**FITM2 Acyl-coenzyme A diphosphatase FITM2 in Sus scrofa**

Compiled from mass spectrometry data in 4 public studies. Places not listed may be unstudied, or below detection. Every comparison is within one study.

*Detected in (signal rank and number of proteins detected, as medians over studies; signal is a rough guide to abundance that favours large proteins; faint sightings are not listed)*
- heart left ventricle — no. 1100 of 3500 (1 study)
- heart — no. 1100 of 2400 (1 study)
- longissimus dorsi muscle — no. 2200 of 5100 (1 study)
- pancreatic ductal organoids — no. 4900 of 8300 (1 study)